## Sus scrofa WDR70 – WD repeat-containing protein 70 [F1SN94]

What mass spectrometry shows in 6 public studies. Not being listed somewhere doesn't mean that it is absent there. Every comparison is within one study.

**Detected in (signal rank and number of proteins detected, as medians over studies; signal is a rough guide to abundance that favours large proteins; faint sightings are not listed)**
- granulosa cells; no. 1500 of 3700 (2 studies, 1400 to 1500)
- pancreas; no. 2500 of 6000 (1 study)
- pituitary gland; no. 3300 of 6400 (1 study)
- lung; no. 3200 of 6100 (1 study)
- pancreatic ductal organoids; no. 4200 of 8300 (1 study)